Title: ADP-ribosylation factor-like 15 (ARL15), Equus caballus

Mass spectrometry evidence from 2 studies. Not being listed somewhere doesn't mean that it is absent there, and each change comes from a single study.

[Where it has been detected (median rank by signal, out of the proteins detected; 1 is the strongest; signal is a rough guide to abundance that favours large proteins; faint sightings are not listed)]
• left ventricle — rank 2000 of 4500 (1 study)
• right ventricle — rank 2400 of 4600 (1 study)
• left atrium — rank 2600 of 4500 (1 study)
• right atrium — rank 2700 of 4800 (1 study)
• common digital extensor tendon — rank 2500 of 3800 (1 study)
• superficial digital flexor tendon — rank 3100 of 4600 (1 study)

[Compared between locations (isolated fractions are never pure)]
• superficial digital flexor tendon vs common digital extensor tendon, in Equus caballus: 1.5× lower (n=19)